== HNRNPF – Heteroous nuclear ribonucleoprotein F, Felis catus ==

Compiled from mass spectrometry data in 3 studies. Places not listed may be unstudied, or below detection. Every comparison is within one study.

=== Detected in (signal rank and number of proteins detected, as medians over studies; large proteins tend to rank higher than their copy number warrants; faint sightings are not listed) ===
- oocytes	rank 800 of 3200 (1 study)
- renal medulla	rank 750 of 2400 (1 study)
- renal cortex	rank 800 of 2600 (1 study)
- connective tissue	rank 1000 of 1800 (1 study)